== ATP-dependent RNA helicase ded1 (drh-9), Neurospora crassa [Q9P6U9] ==

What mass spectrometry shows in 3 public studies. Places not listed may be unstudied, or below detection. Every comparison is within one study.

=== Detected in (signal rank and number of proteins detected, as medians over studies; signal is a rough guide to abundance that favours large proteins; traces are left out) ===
- conidia | #110 of 3600 (1 study)
- mycelium | #140 of 3600 (1 study)
- cultured cells | #170 of 3200 (2 studies, 110 to 230)